sceD – Probable transglycosylase SceD in Staphylococcus aureus

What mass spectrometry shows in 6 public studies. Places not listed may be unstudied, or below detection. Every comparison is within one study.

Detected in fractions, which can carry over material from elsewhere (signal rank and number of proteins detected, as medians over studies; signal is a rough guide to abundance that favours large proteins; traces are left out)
cultured cells, cell surface; rank 94 of 750 (1 study)
cultured cells, culture medium; rank 160 of 1100 (2 studies, 150 to 170)

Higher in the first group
stationary phase vs exponential phase, in Staphylococcus aureus NCTC8325 cultures in Mueller-Hinton broth: 3.1× (n=4)
xdrA mutant vs wild type, mid-exponential phase (5 h), in secreted proteins (TCA-precipitated culture supernatant) of Staphylococcus aureus USA300 LAC grown in TSB for 5 h: 2.4× (n=3)
6 µM L15 (5 h) vs DMSO, in Staphylococcus aureus USA300 Lac (JE2) cells: 4.1× (n=4)
growth in milk vs growth on bovine serum, in Staphylococcus aureus JE2 (MRSA) cultures grown on agar: quantified only in Milk (n=5)

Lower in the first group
6 h vs 3 h of growth, in cells of Staphylococcus aureus USA300 LAC grown in TSB: 2.6× (n=4)
16 h vs 3 h of growth, in cells of Staphylococcus aureus USA300 LAC grown in TSB: 3× (n=4)
16 h vs 3 h of growth, in secreted proteins from Staphylococcus aureus USA300 LAC cultures grown in TSB: 7.4× (n=4)